Metabolites in conditioned culture medium of human BT-474 breast cancer cells (negative-mode HILIC)

BT-474 is a HER2-amplified human breast cancer cell line. Here the cells were grown in RPMI-1640 with dialyzed fetal bovine serum and given the DMSO vehicle for 24 h. The spent medium was then extracted with methanol and measured by targeted LC-MS/MS in negative ion mode. This is the untreated reference for a study of the fatty acid synthase inhibitor GSK2194069.

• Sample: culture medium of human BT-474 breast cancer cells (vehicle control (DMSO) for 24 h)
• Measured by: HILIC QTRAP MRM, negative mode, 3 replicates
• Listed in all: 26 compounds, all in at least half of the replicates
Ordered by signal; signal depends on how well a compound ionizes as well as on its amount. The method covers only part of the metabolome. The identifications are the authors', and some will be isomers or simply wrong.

1. Glucose
2. Arginine
3. Glutamic acid
4. Aspartic acid
5. Cystine
6. Asparagine
7. Phenylalanine
8. Lactic acid
9. Alanine
10. Palmitic acid
11. 2-Oxoglutaric acid
12. Malic acid
13. Pyruvic acid
14. Taurine
15. myo-Inositol
16. Butyric acid
17. Folic acid
18. Uric acid
19. Succinic acid
20. Palmitoleic acid
21. Cysteine
22. Citrulline
23. Stearic acid
24. Myristic acid
25. Riboflavin
26. NAD+

The strongest signals come from glucose and amino acids supplied by the RPMI-1640 base medium. Products released by the cells, such as lactic and pyruvic acid, also appear. Targeted MRM signal depends on how well each compound ionizes, so intensities of different compounds are not a measure of their relative concentrations.